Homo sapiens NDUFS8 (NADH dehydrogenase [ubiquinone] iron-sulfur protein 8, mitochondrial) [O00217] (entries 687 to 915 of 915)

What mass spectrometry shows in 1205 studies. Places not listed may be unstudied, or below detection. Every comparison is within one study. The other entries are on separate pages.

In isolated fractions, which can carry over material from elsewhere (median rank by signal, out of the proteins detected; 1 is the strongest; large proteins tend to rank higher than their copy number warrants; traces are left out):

- HEK293T cells, mitochondria; no. 230 of 2800 (3 studies, 89 to 260)
- HCT116 cells, mitochondria; no. 190 of 1900 (2 studies, 160 to 210)
- HEK293 cells, mitochondria; no. 250 of 3100 (6 studies, 22 to 550)
- MCF7 cells, membrane and organelle fraction; no. 200 of 1800 (1 study)
- skeletal muscle, mitochondria-enriched fraction; no. 160 of 1100 (1 study)
- kidney tubulointerstitium, cellular fraction; no. 220 of 2000 (1 study)
- myeloma plasma cells, cell surface; no. 270 of 2000 (1 study)
- glomerulus, cellular fraction; no. 290 of 2300 (1 study)
- retina, RIPA buffer extract; no. 410 of 4600 (1 study)
- K562 cells, mitochondria insoluble fraction; no. 320 of 2700 (1 study)
- SK-N-AS cells, plasma membrane; no. 410 of 4400 (1 study)
- P493-6 cells, membranes; no. 340 of 2700 (1 study)
- AMO-1 cells, cell surface; no. 390 of 3400 (1 study)
- HCT116 cells, nucleus; no. 480 of 4700 (1 study)
- induced pluripotent stem cells, mitochondria-enriched membranes; no. 410 of 3300 (1 study)
- iPSC-derived cardiac fibroblast matrix, decellularized extracellular matrix; no. 560 of 5700 (1 study)
- HEK293F cells, microsomes; no. 460 of 3500 (1 study)
- SH-SY5Y cells, cell surface; no. 370 of 2300 (1 study)
- A549 cells, nucleus; no. 310 of 1500 (1 study)
- MCF-12F cells, mitochondria; no. 360 of 2100 (1 study)
- K562 cells, mitochondria; no. 450 of 3100 (1 study)
- IMR-90 cells, soluble fraction; no. 680 of 7100 (1 study)
- U2OS cells, mitochondria-enriched membranes; no. 510 of 3900 (1 study)
- HEK293T cells, gel filtration complex fractions; no. 340 of 1500 (1 study)
- SK-N-BE(2)-C cells, plasma membrane; no. 610 of 4900 (1 study)
- K562 cells, mitochondria soluble fraction; no. 440 of 2200 (1 study)
- NLF cells, plasma membrane; no. 650 of 4300 (1 study)
- neuroblastoma xenograft, plasma membrane; no. 650 of 4300 (1 study)
- U2OS cells, nucleus; no. 410 of 1600 (1 study)
- SH-SY5Y cells, mitochondria; no. 560 of 3000 (1 study)
- kidney tubulointerstitium, extracellular matrix-enriched fraction; no. 410 of 1500 (1 study)
- NCCIT cells, membranes; no. 620 of 3400 (1 study)
- IMR-90 cells, insoluble fraction; no. 960 of 7300 (1 study)
- HAP1 cells, mitochondria; no. 590 of 2700 (1 study)
- HCT116 cells, membranes; no. 570 of 2400 (1 study)
- U2OS cells, microtubule-enriched residue; no. 630 of 2800 (1 study)
- trophectoderm stem cells, nanovesicles; no. 540 of 2100 (1 study)
- fibroblasts, mitochondria-enriched membranes; no. 660 of 3100 (1 study)
- HEK293 cells, exported nanoparticle-condensate complexes; no. 600 of 2500 (1 study)
- engineered vascular tissue, soluble extract; no. 1100 of 8100 (1 study)
- cerebral cortex, synaptoneurosomes; no. 910 of 5400 (1 study)
- liver, low-speed pellet; no. 750 of 3600 (1 study)
- SH-SY5Y cells, extracellular neuromelanin-like granules; no. 560 of 1900 (1 study)
- brain white matter, myelin; no. 880 of 4600 (1 study)
- MDA-MB-231 cells, mitochondria; no. 610 of 2100 (1 study)
- Kelly cells, plasma membrane; no. 780 of 3400 (1 study)
- IMR-5 cells, plasma membrane; no. 920 of 4500 (1 study)
- retinal pigment epithelium, mitochondria-enriched fraction; no. 890 of 4100 (1 study)
- fetal cortex cerebroids, soluble ECM fraction; no. 740 of 2800 (1 study)
- SH-SY5Y cells, plasma membrane; no. 1100 of 4600 (1 study)
- metastatic melanoma tissue, extracellular vesicles; no. 1200 of 6000 (1 study)
- NGP cells, plasma membrane; no. 1200 of 5500 (1 study)
- foreskin fibroblasts, cytoplasm; no. 1300 of 5900 (1 study)
- NB-EBC1 cells, plasma membrane; no. 1300 of 5000 (1 study)
- RPE1 cells, chromatin; no. 1200 of 4600 (1 study)
- HEK293 cells, soluble fraction; no. 1200 of 4300 (1 study)
- BLaER1 cells, chromatin; no. 1400 of 4800 (1 study)
- HEK293F cells, nucleus; no. 1400 of 5100 (1 study)
- glioblastoma cells, mitochondria-associated membranes; no. 1800 of 7500 (1 study)
- fibroblasts, organelles; no. 1800 of 6700 (1 study)
- engineered vascular tissue, ECM-enriched extract (guanidine); no. 2000 of 7800 (1 study)
- fibroblasts, organelles (Homo sapiens with Murine respirovirus); no. 1900 of 6700 (1 study)

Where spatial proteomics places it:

- mitochondrion; U2OS cells, NCI-H1568 cells, NCI-H1975 cells, NCI-H2009 cells, NCI-H727 cells, Flp-In 293 cells, MRC-5 cells, fibroblasts, liver, HEK293 cells, SGBS adipocytes, THP-1 cells, iNeurons, iPSC-CMs, A549 cells

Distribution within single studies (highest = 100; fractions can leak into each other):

- SK-BR-3 cells 100, LCC2 cells 87, BT-549 cells 72, HCC1954 cells 72, down to HCC70 cells 52
- HCC1419 cells 100, SUM149PT cells 69, T47D cells 68, MDA-MB-157 cells 66, down to BT-20 cells 49
- hepatocytes 100, liver sinusoidal endothelial cells 25, Kupffer cells 23, hepatic stellate cells 12
- BV-173 cells cell surface 100, EBV B lymphoblastoid cells cell surface 84, RS4;11 cells cell surface 76, SEM cells cell surface 63, down to REH cells cell surface 34
- HL-60 cells 100, MOLM-13 cells 84, SET-2 cells 61, SIG-M5 cells 60, down to ML-2 cells 18
- KYSE-270 cells 100, SU.86.86 cells 84, TT cells 66, COR-L24 cells 27
- fractions of trophectoderm stem cells: nanovesicles 100, whole 33, extracellular vesicles 15
- HepG2 cells 100, SNU-387 cells 77, HuH-1 cells 67, Huh7 cells 63, down to HuH-6 cells 36
- SW1990 cells 100, HPAC cells 51, PANC-1 cells 49, MIA PaCa-2 cells 44, down to Panc 10.05 cells 22
- HepG2 cells 100, SNU-387 cells 76, HuH-1 cells 67, Huh7 cells 63, down to Huh-6 cells 36
- A2780 cells 100, JHOC-5 cells 87, OVSAHO cells 87, SK-OV-3 cells 77, down to KURAMOCHI cells 30
- MCF10A cells 100, BT-549 cells 41, MDA-MB-231 cells 20
- fractions of HEK293T cells: whole 100, microsomes 32, REEP5-positive ER membrane vesicles 30

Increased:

- 6 Gy irradiation (48 h) vs untreated, in PBRM1 knockout cells — human 1BR3-hTERT immortalized fibroblasts — 1.4x (n=2)
- osteogenic induction for 14 days vs growth medium (day 0), mock control cells — human ASC/TERT1 adipose-derived mesenchymal stem cells carrying an empty vector — 1.5x (n=3)
- SARS-CoV-2 infection vs mock — primary human brain astrocytes cultured from healthy cortical tissue — 1.3x (n=3)
- HIV-1 and SARS-CoV-2 co-infection vs mock — primary human brain astrocytes cultured from healthy cortical tissue — 1.4x (n=3)
- adipogenic differentiation (14 days) vs undifferentiated — human bone marrow-derived mesenchymal stromal cells expanded in culture — 2.6x (n=5)
- cortical organoids (IDMA medium) vs undifferentiated iPSCs — 10-week cortical organoids differentiated from human induced pluripotent stem cells vs human induced pluripotent stem cells (UCLiOO017-A-1 line) — 3.4x (n=3)
- cortical organoids (BrainPhys medium) vs undifferentiated iPSCs — 10-week cortical organoids differentiated from human induced pluripotent stem cells vs human induced pluripotent stem cells (UCLiOO017-A-1 line) — 3.5x (n=3)
- rosiglitazone vs solvent control — adipocytes differentiated in culture from stromal vascular fraction cells of human subcutaneous adipose tissue — 1.5x (n=7)
- YRDC knockdown vs control knockdown, both in high threonine medium — human GSC456 glioblastoma stem cells — 1.4x (n=4)
- CSC-enriched spheroids in serum-free 3D culture vs adherent parental cells in serum-containing medium — human HCT116 colorectal cancer cells — 4.6x (n=3)
- AOX expression in COX6B1 knockout vs COX6B1 knockout — human HEK293 cells — 1.7x (n=3)
- 15 µM BI8626 (24 h) vs DMSO vehicle — human HEK293T cells — 1.9x (n=4)
- cysteine-free vs cysteine-containing medium, non-targeting siRNA — human HEK293T cells — 1.6x (n=3)
- day 12 of HC3X differentiation vs day 0 undifferentiated — human induced pluripotent stem cells undergoing hepatogenic differentiation — 1.6x (n=4)
- day 20 of HC3X differentiation vs day 0 undifferentiated — human induced pluripotent stem cells undergoing hepatogenic differentiation — 1.8x (n=4)
- narciclasine (24 h) vs DMSO — human HMC3 microglial cells — 1.5x (n=3)
- Torin2 (24 h) vs DMSO — human HMC3 microglial cells — 1.6x (n=3)
- replicative senescent vs proliferative, both ATP-supplemented — NP-40-insoluble fraction of human IMR90 lung fibroblasts — 1.5x (n=4)
- Ngn2-induced neurons (18 days) vs hiPSCs — human hiPSC-derived Ngn2-induced neurons vs human hiPSCs — 2.5x (n=2)
- day 4 vs day 0 of neuronal differentiation — H9 human embryonic stem cells differentiating into induced neurons by NGN2 induction — 1.4x (n=2)
- day 6 vs day 0 of neuronal differentiation — H9 human embryonic stem cells differentiating into induced neurons by NGN2 induction — 1.7x (n=2)
- day 8 vs day 0 of neuronal differentiation — H9 human embryonic stem cells differentiating into induced neurons by NGN2 induction — 1.9x (n=2)
- day 10 vs day 0 of neuronal differentiation — H9 human embryonic stem cells differentiating into induced neurons by NGN2 induction — 2.1x (n=2); this study has 3 more such comparisons
- 9 days of differentiation vs undifferentiated iPSCs — human iPSC-derived NGN2-induced glial-free excitatory neurons (igNeurons) differentiated from iPSCs — 2.4x (n=3)
- day 40 neurons vs undifferentiated iPSCs — human iPSC-derived NGN2-induced glial-free excitatory neurons (igNeurons) differentiated from iPSCs — 4.2x (n=3)
- day 7 of neuronal induction vs undifferentiated iPSCs — human iPSC-derived cells carrying doxycycline-inducible NGN2, cultured feeder-free — 1.9x (n=3)
- day 14 of neuronal induction vs undifferentiated iPSCs — human iPSC-derived cells carrying doxycycline-inducible NGN2, cultured feeder-free — 2.1x (n=3)
- aneurysm tissue without thrombus vs control aorta — infrarenal abdominal aorta tissue from human adults — 2x (n=5)
- day 60 vs day 5 of maturation, wild type — human iPSC-derived cardiomyocytes — 5.8x (n=3)
- day 60 vs day 5 of maturation, cTnC D65A mutant — human iPSC-derived cardiomyocytes — 2.3x (n=3)
- day 7 of neuronal differentiation vs undifferentiated iPSCs — human KOLF2.1J iPSCs differentiated into neurons in culture — 1.7x (n=5)
- day 10 of neuronal differentiation vs undifferentiated iPSCs — human KOLF2.1J iPSCs differentiated into neurons in culture — 1.9x (n=5)
- day 14 of neuronal differentiation vs undifferentiated iPSCs — human KOLF2.1J iPSCs differentiated into neurons in culture — 1.6x (n=5)
- day 5 vs day 0 of doxycycline-induced NGN3 differentiation — human NGN3-inducible iPSC-derived neurons (NGN3m line) differentiated in culture — 1.9x (n=3)
- day 5 vs day 3 of doxycycline-induced NGN3 differentiation — human NGN3-inducible iPSC-derived neurons (NGN3m line) differentiated in culture — 1.5x (n=3)
- day 17 of differentiation vs day 0 iPSCs — human Ff-I01 iPSCs differentiated into hepatocyte-like cells in 2D culture — 2.2x (n=2)
- day 21 of differentiation vs day 0 iPSCs — human Ff-I01 iPSCs differentiated into hepatocyte-like cells in 2D culture — 1.4x (n=3)
- PMA vs untreated, in SNORD127-inactivated cells — human K562 cells with SNORD127 gene inactivated — 1.8x (n=3)
- differentiation day 1 (24 h) vs proliferating myoblasts (day -1) — immortalized human KM155C25 skeletal muscle satellite cells — 1.3x (n=3)
- differentiation day 2 (48 h) vs proliferating myoblasts (day -1) — immortalized human KM155C25 skeletal muscle satellite cells — 1.3x (n=3)
- differentiation day 3 (72 h) vs proliferating myoblasts (day -1) — immortalized human KM155C25 skeletal muscle satellite cells — 1.4x (n=3)
- differentiation day 4 (96 h) vs proliferating myoblasts (day -1) — immortalized human KM155C25 skeletal muscle satellite cells — 1.5x (n=3)
- hepatocellular carcinoma vs intrahepatic cholangiocarcinoma on normal liver — fresh-frozen tumour tissue from patients with liver or bile duct cancers — 1.7x (n=6)
- palbociclib (7 days) vs DMSO, in serum-containing medium — human MDA-MB-231 breast cancer cells — 1.5x (n=2)
- palbociclib (7 days) vs DMSO, serum-free medium for the last 24 h — human MDA-MB-231 breast cancer cells — 1.5x (n=3)
- formalin-fixed paraffin-embedded vs fresh frozen preservation — WHO grade I meningioma tumour tissue from patients — 2.2x (n=8)
- E14 (1 µM, 18 h) vs DMSO — human MM.1S multiple myeloma cells — 1.8x (n=4)
- IGF1 supplementation vs none, day 7 of differentiation — primary human myotubes differentiated in culture from skeletal muscle myoblasts in serum-free medium — 1.9x (n=4)
- IGF1 supplementation vs none, day 8 of differentiation — primary human myotubes differentiated in culture from skeletal muscle myoblasts in serum-free medium — 1.5x (n=4)
- IGF1 supplementation vs none, day 9 of differentiation — primary human myotubes differentiated in culture from skeletal muscle myoblasts in serum-free medium — 2x (n=4)
- IGF1 supplementation vs none, day 10 of differentiation — primary human myotubes differentiated in culture from skeletal muscle myoblasts in serum-free medium — 1.6x (n=4)
- day 59 duct-like organoids vs day 13 pancreatic progenitors — pancreatic cells differentiated in vitro from human embryonic stem cell line HUES8 — 1.6x (n=3)
- rosiglitazone vs DMSO (8 days) — in vitro differentiated human SGBS adipocytes — 1.6x (n=3)
- 10 µM TBBPS vs DMSO (8 days) — in vitro differentiated human SGBS adipocytes — 2.3x (n=4)
- 10 µM TCBPS vs DMSO (8 days) — in vitro differentiated human SGBS adipocytes — 2x (n=4)
- retinoic acid then retinoic acid plus TPA in 3% FBS for 6 days vs undifferentiated — human SH-SY5Y neuroblastoma cells — 1.5x (n=3)
- differentiation for 10 days vs undifferentiated, wild type — human SH-SY5Y neuroblastoma cells — 1.8x (n=3)
- SW620 vs SW480 cells — human SW620 colorectal adenocarcinoma cells vs human SW480 colorectal adenocarcinoma cells — 1.5x (n=3)
- day 60 vs day 40 — intact dorsal forebrain-enriched telencephalic organoids grown from human H9 embryonic stem cells — 1.4x (n=3)
- Semliki Forest virus infection vs mock — human THP-1 cells — 2.2x (n=4)
- MVA infection (12 h) vs mock-infected (12 h) — PMA-differentiated human THP-1 macrophages — 1.4x (n=2)
- MVA infection with cytosine arabinoside (12 h) vs mock-infected (12 h) — PMA-differentiated human THP-1 macrophages — 1.4x (n=2)
- temozolomide for 6 days vs untreated — human U251 glioblastoma cells under continuous temozolomide treatment — 1.8x (n=5)

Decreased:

- PeS-9 (4 µM, 48 h) vs DMSO vehicle — human 22Rv1 prostate cancer cells — 1.6x (n=3)
- PTGES3 CRISPRi knockdown vs control sgRNA — human 22Rv1 prostate cancer cells expressing CRISPRi — 1.7x (n=3)
- gemcitabine (20 nM, 24 h) vs untreated — human A375 melanoma cells — 2.1x (n=3)
- Crohn's disease affected area vs control — ascending colon biopsies from pediatric patients — 2x (n=32)
- ulcerative colitis affected area vs control — ascending colon biopsies from pediatric patients — 2.1x (n=30)
- MitoQ vs untreated — human BE(2)-C MYCN-amplified neuroblastoma cells — 1.7x (n=3)
- paraquat (100 µM, 24 h) vs untreated — primary human brain microvascular endothelial cells — 2.8x (n=3)
- 100 µM paraquat (24 h) vs untreated — primary human brain microvascular endothelial cells expanded in culture — 1.8x (n=3)
- prototypic OROV BeAn infection vs mock — brain organoids derived from human induced pluripotent stem cells — 2x (n=3)
- novel reassortant OROV infection vs mock — brain organoids derived from human induced pluripotent stem cells — 1.7x (n=3)
- BT-549 triple-negative breast cancer cells vs non-tumorigenic MCF-10A cells — human BT-549 breast cancer cells vs human MCF-10A breast epithelial cells — 2.4x (n=9)
- IMT1 (96 h) vs untreated — cultured human cancer cells — 1.5x (n=5)
- colon tumour vs non-tumour mucosa — extracellular vesicles isolated from the interstitium of human colon tissue — 2.2x (n=10)
- colorectal cancer tumor vs adjacent normal tissue — colon tissue from colorectal cancer patients — 1.8x (n=45)
- colorectal adenocarcinoma vs matched benign colonic mucosa — colorectal adenocarcinoma tissue of colorectal cancer patients vs colonic mucosa of colorectal cancer patients — 2x (n=15)
- GC7 vs untreated — human DU145 prostate cancer cells — 2.2x (n=3)
- Barth syndrome vs non-failing donors — left ventricular heart tissue of humans — 3.3x (n=13)
- MRPS27 knockout vs wild type — human HEK293 cells — 3.9x (n=4)
- MRPS31 knockout vs wild type — human HEK293 cells — 2.6x (n=4)
- GTPBP8 knockout vs wild type — mitochondria isolated from human HEK293 cells — 4.6x (n=3)
- COX6B1 knockout vs wild type — human HEK293 cells — 3.2x (n=3)
- ATP5F1B knockout vs wild type — human HEK293 cells — 2x (n=3)
- SDHA knockout vs control — human HEK293 cells — 1.6x (n=3)
- DMAC1 knockout vs wild type — human HEK293T cells — 1.8x (n=3)
- NDUFA8 knockout vs wild type — human HEK293T cells — 1.8x (n=3)
- NDUFAF1 knockout vs wild type — human HEK293T cells — 1.5x (n=3)
- NDUFAF4 knockout vs wild type — human HEK293T cells — 14x (n=3); this study has 2 more such comparisons
- MG132 vs DMSO in complete medium — human HEK293T cells — 1.7x (n=4)
- HNF4A DNA-binding domain deletion vs wild type, at day 9 — hepatic progenitor cells (day 9 of differentiation) derived from human embryonic stem cells — 1.8x (n=4)
- HNF4A DNA-binding domain deletion vs wild type, at day 16 — immature hepatocytes (day 16 of differentiation) derived from human embryonic stem cells — 2.6x (n=4)
- elesclomol with CuCl2 vs vehicle (DMSO) — human HT-1080 fibrosarcoma cells — 1.8x (n=3)
- day 7 vs day 0 of differentiation — human imBMEP-A immortalized bone marrow erythroid progenitor cells — 4.9x (n=8)
- polyomavirus BK nephropathy vs stable graft function control — formalin-fixed paraffin-embedded kidney transplant biopsies from patients — 4.9x (n=5, technical repeats)
- hepatocellular carcinoma tumor vs adjacent non-tumor tissue — liver tissue from patients with hepatocellular carcinoma — 1.6x (n=124)
- lymphocyte-rich hepatocellular carcinoma vs adjacent normal tissue — formalin-fixed paraffin-embedded liver tissue from patients with hepatocellular carcinoma — 2.4x (n=13)
- MALAT1 knockdown vs negative control — human LM3 hepatocellular carcinoma cells — 1.7x (n=3)
- Melbourne Medium vs conventional DMEM, both in 2D culture — human MDA-MB-231 breast cancer cells — 2.9x (n=4)
- TR-57 (150 nM, 48 h) vs DMSO vehicle — human MDA-MB-231 triple-negative breast cancer cells — 2.6x (n=11)
- MDA-MB-231 triple-negative breast cancer cells vs non-tumorigenic MCF-10A cells — human MDA-MB-231 breast cancer cells vs human MCF-10A breast epithelial cells — 4.6x (n=9)
- day 10 vs day 1 of differentiation, without IGF1 — primary human myotubes differentiated in culture from skeletal muscle myoblasts in serum-free medium — 1.8x (n=4)
- pancreatic ductal adenocarcinoma vs normal — formalin-fixed paraffin-embedded pancreas tissue from people — 2.3x (n=9)
- STAU1 knockdown vs control — human RD embryonal rhabdomyosarcoma cells — 1.8x (n=3)
- day 8 vs day 0 of neuronal induction, 2D culture — human ReNcell neural stem cells differentiated into neurons — 1.4x (n=2)
- 48 h after enzymatic dissociation vs undissociated monolayer — human induced pluripotent stem cell-derived retinal pigment epithelium monolayers — 1.4x (n=3)
- 2 days after wounding vs 1 day after wounding — full-thickness skin biopsies from leg wounds of healthy older adults — 1.4x (n=14)

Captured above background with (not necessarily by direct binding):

- FLAG-AK2 pull-down vs empty vector pull-down, both SDA crosslinked in cells — anti-FLAG pull-downs from human 293 cells transfected with FLAG-AK2 vs anti-FLAG pull-downs from human 293 cells transfected with empty vector — 2.2x (n=3)
- TMEM126A-Flag pull-down vs wild-type control, digitonin — anti-FLAG pull-downs from human cultured cells — 11x (n=3)
- PHB2-BirA*-Flag pull-down vs BirA*-Flag alone — streptavidin pull-downs from human cultured cells expressing BirA*-Flag fusions — 3.9x (n=3)
- UXT BioID vs EGFP BioID, with FBS — streptavidin pull-downs of BioID-labelled proteins from human Flp-In T-REx 293 cells — 2x (n=3)
- GFP-METTL9 pull-down vs GFP alone — GFP-Trap pull-downs from human HEK-293 T-REx Flp-In cells — 3.4x (n=3)
- FLAG-SFXN4 pull-down vs control pull-down — anti-FLAG pull-downs from human HEK293 cells — 3.6x (n=3)
- COX4-FLAG pull-down vs untagged control — anti-FLAG pull-downs from human HEK293 cells — 2.6x (n=3)
- GTPBP8 S124A-BirA* vs mitochondrial targeting sequence-BirA* control — streptavidin pull-downs of biotinylated proteins from mitochondria of human HEK293 Flp-In T-REx cells expressing BirA* fusions — 5.3x (n=3)
- GFP-MGF360-21R pull-down vs GFP alone — anti-GFP pull-downs from human HEK293 cells infected with ASFV — quantified only in MGF360-21R (n=3)
- MTS-APEX2 labelling pull-down vs negative control — streptavidin pull-downs of biotin-labelled proteins from human HEK293 cells expressing mitochondrial matrix-targeted APEX2 — 17x (n=3)
- anti-SSBP1 antibody vs control IgG — antibody-guided proximity-labeling pull-downs from human HEK293T cells — quantified only in SSBP1 antibody (n=3)
- anti-TOMM20 antibody vs control IgG — antibody-guided proximity-labeling pull-downs from human HEK293T cells — 33x (n=3)
- NDUFAB1-FLAG pull-down vs wild-type control pull-down — anti-FLAG pull-downs from human HEK293T cells — 3.1x (n=3)
- GFP-TRIB2 pull-down vs GFP alone — anti-GFP pull-downs from human HEK293T cells transiently expressing GFP-fusion proteins — quantified only in TRIB2 (n=3)
- GPER1-APEX2 with estradiol vs APEX2-NES control — streptavidin pull-downs of biotinylated proteins from human HEK293T cells transiently expressing APEX2 fusion proteins — 2.9x (n=3)
- Af1521 beads vs empty beads, with wild-type PARP14 expressed — Af1521 macrodomain pull-downs from human HEK293T cells expressing YFP-PARP14 vs empty control-bead pull-downs from human HEK293T cells expressing YFP-PARP14 — 3x (n=5, technical repeats)
- Af1521 beads vs empty beads, with macrodomain 1 mutant PARP14 expressed — Af1521 macrodomain pull-downs from human HEK293T cells expressing YFP-PARP14 vs empty control-bead pull-downs from human HEK293T cells expressing YFP-PARP14 — 3.4x (n=5, technical repeats)
- PLD3-FLAG pull-down vs untagged PLD3 control — anti-FLAG pull-downs from human HEK293T cells co-expressing PLD3 and FICD — 5.9x (n=3)
- Flag-p62 pull-down vs empty vector pull-down — anti-Flag pull-downs from human HEK293T cells — quantified only in Flag-p62 (n=3)
- AFG3L2-His pull-down vs cells without His-tagged bait — anti-His pull-downs from human HEK293T Flp-In T-REx cells after DSP cross-linking and digitonin lysis — 5.8x (n=4)
- AFG3L2 E408Q-His pull-down vs cells without His-tagged bait — anti-His pull-downs from human HEK293T Flp-In T-REx cells after DSP cross-linking and digitonin lysis — 4.2x (n=4)
- mEGFP-SEC22B pull-down vs mEGFP alone pull-down — GFP-Trap pull-downs from lentivirally transduced human HUVECs — 8.1x (n=3)
- NDP52 IP vs control IP, both irradiated — human Group 3 medulloblastoma cells — 3.4x (n=3)
- surface-biotinylated capture vs control capture, hypoxia — streptavidin pull-downs from patient-derived glioblastoma culture U3017MG — quantified only in Surface hypoxia (n=3)
- YFP-PML pull-down vs wild-type control pull-down, both untreated — anti-GFP nanobody pull-downs from nuclear extracts of human U2OS cells — 2.6x (n=4)

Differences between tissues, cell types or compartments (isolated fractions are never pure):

- embryonal carcinoma cells vs foreskin fibroblasts — Homo sapiens — 2.6x lower (n=3)
- density fraction 7 (mitochondria-enriched EVs) vs fraction 4 (endo-lysosomal-enriched EVs) — extracellular vesicles isolated by density gradient from postmortem brain tissue of individuals with Alzheimer's disease — 14x higher (n=8)
- density fraction 8 vs fraction 1 — extracellular vesicles isolated by density gradient from postmortem brain tissue of individuals with Alzheimer's disease — 43x higher (n=5)
- membrane/organelle fraction vs cytosol, resting cells — Homo sapiens CD4+ T cells — 6.5x higher (n=3)
- cultured fibroblasts vs cultured keratinocytes — Homo sapiens — 2.5x lower (n=5)
- nuclear fraction vs cytoplasmic fraction — Homo sapiens HEK293F cells — 2.6x higher (n=4)
- microsomes vs cell lysate — human HEK293T cells expressing cleavable epitope-tagged REEP5 — 3.1x lower (n=3)
- hepatic stellate cells vs hepatocytes — Homo sapiens — 6.8x lower (n=3)
- HepG2 cells vs PH5CH hepatocytes — Homo sapiens — 2.1x higher (n=3)
- KURAMOCHI vs OVSAHO cells — Homo sapiens — 2.8x lower (n=6)
- KURAMOCHI vs NIHOVCAR3 cells — Homo sapiens — 2.1x lower (n=6)
- KURAMOCHI vs CAOV3 cells — Homo sapiens — 1.8x lower (n=6)
- liver sinusoidal endothelial cells vs hepatocytes — Homo sapiens — 3.9x lower (n=3)
- hSYN1::dTomato+ neurons vs SOX2::EGFP+ progenitors at day 60 — Homo sapiens — 1.4x higher (n=3)
- hSYN1::dTomato+ neurons vs SOX2::EGFP+ progenitors at day 90 — Homo sapiens — 1.5x higher (n=3)
- hSYN1::dTomato+ neurons vs SOX2::EGFP+ progenitors at day 120 — Homo sapiens — 1.4x higher (n=3)
- SCC-25 cells vs HSC-6 cells — Homo sapiens — 1.5x lower (n=3)
- subacromial bursa vs supraspinatus tendon — Homo sapiens — 1.9x higher (n=7)
- extracellular vesicles vs whole cell lysate — Homo sapiens trophectoderm stem cells — 2.1x lower (n=6)
- white matter vs cortex in control brain — laser-microdissected formalin-fixed post-mortem human brain tissue — 1.7x lower (n=3)